Pseudomonas putida cobH (Precorrin-8X methylmutase) [Q88DJ7]

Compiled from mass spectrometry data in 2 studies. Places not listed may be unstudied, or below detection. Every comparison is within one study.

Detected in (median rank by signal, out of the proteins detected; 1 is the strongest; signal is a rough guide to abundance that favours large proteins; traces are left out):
cultured cells [#1400 of 2600 (1 study)]

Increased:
Pseudomonas putida KT2440 cells; 0.5 uM PQQ vs DMSO, start-phase culture: 1.7x (n=4)

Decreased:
Pseudomonas putida KT2440 cells in early exponential growth; 0.2 mM NaF vs no NaF in crcB deletion: 1.8x (n=3)

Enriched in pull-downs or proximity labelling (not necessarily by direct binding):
Pseudomonas putida KT2440 cells labeled in situ and enriched on streptavidin; PQQ4 probe vs native PQQ: 2x (n=4)